# Threonine--tRNA ligase (thrS), Vibrio cholerae

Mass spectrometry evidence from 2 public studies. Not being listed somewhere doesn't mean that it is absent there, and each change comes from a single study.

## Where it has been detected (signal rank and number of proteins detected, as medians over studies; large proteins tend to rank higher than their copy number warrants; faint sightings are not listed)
- cultured cells	rank 200 of 2200 (1 study)

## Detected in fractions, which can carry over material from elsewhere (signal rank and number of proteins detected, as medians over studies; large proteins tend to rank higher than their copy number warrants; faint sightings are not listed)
- cultured cells, membranes	rank 280 of 1700 (1 study)

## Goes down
- rpoN knockout vs wild type — Vibrio cholerae cells — 1.5-fold (n=4)
- luxO knockout vs wild type — Vibrio cholerae cells — 1.3-fold (n=4)